== GSR (Glutathione reductase), Sus scrofa ==

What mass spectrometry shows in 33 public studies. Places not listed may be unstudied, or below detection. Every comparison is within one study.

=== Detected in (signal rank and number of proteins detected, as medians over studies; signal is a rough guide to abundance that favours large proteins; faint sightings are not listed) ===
- oocytes: #180 of 1700 (1 study)
- cecum: #390 of 3500 (1 study)
- peripheral blood mononuclear cells: #350 of 2800 (1 study)
- distal colon: #380 of 3200 (1 study)
- proximal colon: #420 of 3500 (1 study)
- kidney: #420 of 3300 (1 study)
- pancreatic ductal organoids: #710 of 8300 (1 study)
- IPEC-J2 cells: #370 of 2000 (1 study)
- lung: #590 of 4600 (1 study)
- stomach fundus: #450 of 2400 (1 study)
- ileum: #530 of 3300 (1 study)
- IPEC-J2 cells (Sus scrofa with Salmonella enterica): #440 of 2100 (1 study)
- stomach pylorus: #550 of 3000 (1 study)
- pancreas: #810 of 6500 (2 studies, 700 to 910)
- jejunum (Sus scrofa domesticus with Porcine epidemic diarrhea virus): #400 of 1300 (1 study)
- airway leukocytes: #590 of 2400 (1 study)
- lung lower lobe: #690 of 3200 (1 study)
- jejunum: #450 of 1300 (1 study)
- liver: #770 of 3700 (2 studies, 590 to 940)
- anterior pituitary cells: #1000 of 6400 (1 study)
- left ventricle: #910 of 5000 (1 study)
- lung: #860 of 4200 (2 studies, 640 to 1100)
- right ventricle: #940 of 5000 (1 study)
- lung upper lobe: #730 of 2900 (1 study)
- right atrium: #1000 of 5200 (1 study)
- jejunum: #840 of 3500 (1 study)
- left atrium: #1000 of 5200 (1 study)
- fermented sausage (Sus scrofa with Lactococcus lactis): #720 of 1900 (1 study)
- heart: #850 of 2400 (1 study)
- sperm: #770 of 1700 (1 study)
- small intestine submucosa: #740 of 1300 (1 study)
- duodenum: #1200 of 3500 (1 study)
- sperm: #950 of 1500 (2 studies, 870 to 1000)
- granulosa cells: #1500 of 3700 (2 studies, 650 to 2400)
- vocal fold: #1000 of 1600 (1 study)
- skeletal muscle: #1400 of 3000 (1 study)
- caudate nucleus: #1900 of 5100 (1 study)
- artery: #1200 of 2100 (1 study)
- endometrium: #1900 of 5100 (1 study)
- cerebral cortex: #1900 of 4600 (1 study)
- heart left ventricle: #1800 of 3500 (1 study)
- longissimus dorsi muscle: #2200 of 5100 (1 study)
- breast: #1500 of 2200 (1 study)

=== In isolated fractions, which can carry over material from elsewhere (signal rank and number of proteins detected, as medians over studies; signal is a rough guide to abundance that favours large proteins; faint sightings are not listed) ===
- small intestine, decellularized extracellular matrix: #150 of 730 (1 study)
- stomach, decellularized extracellular matrix: #200 of 660 (1 study)
- kidney, cytosol: #330 of 1600 (1 study)

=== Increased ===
- 6 months vs 0 months old, small-body Lijiang pigs — longissimus dorsi muscle of small-body Lijiang pigs — 1.5x (n=3)